# mt-nd4 (NADH-ubiquinone oxidoreductase chain 4) in Danio rerio [Q9MIY1]

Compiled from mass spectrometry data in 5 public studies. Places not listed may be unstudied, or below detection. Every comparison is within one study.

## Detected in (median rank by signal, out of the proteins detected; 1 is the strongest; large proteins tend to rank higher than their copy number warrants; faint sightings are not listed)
brain [no. 240 of 800 (1 study)]
retina [no. 380 of 1300 (1 study)]
larva [no. 2400 of 6000 (1 study)]
PAC2 cells [no. 4200 of 6400 (1 study)]
embryo [no. 4900 of 7700 (1 study)]